== T-complex protein 1 subunit theta (MGAL_10B079740) in Mytilus galloprovincialis ==

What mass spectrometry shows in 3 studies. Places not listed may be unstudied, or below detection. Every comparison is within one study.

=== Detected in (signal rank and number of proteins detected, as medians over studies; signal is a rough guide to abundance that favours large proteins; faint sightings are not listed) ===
  oocytes | #79 of 2700 (1 study)
  hemocytes | #58 of 1100 (1 study)
  gill | #140 of 3600 (1 study)